**PF3D7_0220600 (Exported protein (Hyp9)) in Plasmodium falciparum**

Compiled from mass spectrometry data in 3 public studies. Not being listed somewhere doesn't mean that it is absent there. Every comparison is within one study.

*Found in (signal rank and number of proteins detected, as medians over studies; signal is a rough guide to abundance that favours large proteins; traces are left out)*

  gametocytes: no. 1600 of 4300 (1 study)
  asexual blood stage (Plasmodium falciparum with Homo sapiens): no. 2000 of 5900 (1 study)
  cultured cells: no. 2000 of 3800 (2 studies, 1400 to 2700)